Title: epb41b erythrocyte membrane protein band 4.1b (elliptocytosis 1, RH-linked), Danio rerio

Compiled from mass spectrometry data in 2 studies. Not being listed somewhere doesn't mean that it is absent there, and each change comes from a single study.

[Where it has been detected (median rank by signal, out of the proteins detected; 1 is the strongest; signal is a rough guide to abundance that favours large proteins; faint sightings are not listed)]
atrium [no. 490 of 5300 (1 study)]
heart [no. 570 of 1200 (1 study)]
ventricle [no. 1500 of 5000 (1 study)]